## Tm2d3 – TM2 domain-containing protein 3, Mus musculus

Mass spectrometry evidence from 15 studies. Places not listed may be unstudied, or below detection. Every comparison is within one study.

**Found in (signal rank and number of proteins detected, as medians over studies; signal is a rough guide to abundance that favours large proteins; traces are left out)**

• kidney — rank 3800 of 6700 (4 studies, 3000 to 5200)
• pancreatic cancer cells — rank 4000 of 7100 (1 study)
• embryonic fibroblasts — rank 5000 of 8900 (2 studies, 4800 to 5300)
• gonadal white adipocytes — rank 5200 of 7600 (1 study)
• BV-2 cells — rank 5700 of 8100 (1 study)
• colon — rank 5900 of 8800 (1 study)

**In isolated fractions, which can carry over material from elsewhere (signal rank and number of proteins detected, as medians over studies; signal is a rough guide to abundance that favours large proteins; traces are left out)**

• mesothelial cells, cytosol — rank 620 of 4200 (1 study)

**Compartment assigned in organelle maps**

• endoplasmic reticulum and golgi apparatus — E14TG2a cells

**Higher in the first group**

• activated vs naive — primary B cells from mouse lymph nodes — quantified only in Activated control (n=3)
• anti-IgM + IL-4 (40 h) vs naive — B cells purified from lymph nodes of adult C57BL/6 mice — quantified only in IgM + IL-4 (n=3)
• CD3/CD28 activation for 24 h vs non-stimulated, empty vector — primary CD4+ T cells from mice transduced with an empty vector — 2.5-fold (n=4)
• CD3/CD28 activation for 48 h vs non-stimulated, empty vector — primary CD4+ T cells from mice transduced with an empty vector — 2.2-fold (n=4)
• NPLC0393 vs no NPLC0393, both with CCl4 — liver of male C57BL/6 mice — 1.4-fold (n=3)

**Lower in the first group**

• FOXK1 overexpression vs empty vector, both activated with CD3/CD28 for 48 h — primary CD4+ T cells from mice transduced with a Foxk1 vector vs primary CD4+ T cells from mice transduced with an empty vector — 1.6-fold (n=4)
• medium from Atg7 knockout adipocytes vs medium from wild type adipocytes, both on high-fat diet — medium conditioned for 24 h by gonadal white adipose tissue adipocytes from high-fat-diet-fed mice — 1.6-fold (n=4)